## ssb1 (Single-stranded DNA-binding protein), Clostridioides difficile

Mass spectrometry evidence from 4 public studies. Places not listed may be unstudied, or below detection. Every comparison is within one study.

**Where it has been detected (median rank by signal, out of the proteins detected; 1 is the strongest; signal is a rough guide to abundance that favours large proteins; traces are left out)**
- cultured cells — no. 180 of 1600 (3 studies, 140 to 320)
- cultured cells (Clostridioides difficile with Agathobacter rectalis) — no. 340 of 1700 (1 study)

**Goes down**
- spores of Clostridioides difficile 630 vs vegetative cells of Clostridioides difficile 630 grown in culture | spores vs vegetative cells | 1.7× (n=3)